**mrpl43 Large ribosomal subunit protein mL43 in Danio rerio**

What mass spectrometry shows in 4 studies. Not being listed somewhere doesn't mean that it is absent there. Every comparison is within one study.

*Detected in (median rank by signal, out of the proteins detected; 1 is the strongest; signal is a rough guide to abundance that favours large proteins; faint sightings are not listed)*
- ventricle; no. 1500 of 5000 (1 study)
- atrium; no. 2100 of 5300 (1 study)
- larval trunk; no. 2900 of 5700 (1 study)
- liver; no. 3200 of 5200 (1 study)

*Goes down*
- day 18 (early stationary phase) vs day 7 (mid-exponential phase), in zebrafish PAC2 embryonic cell line cultured cells: 2.3x (n=3)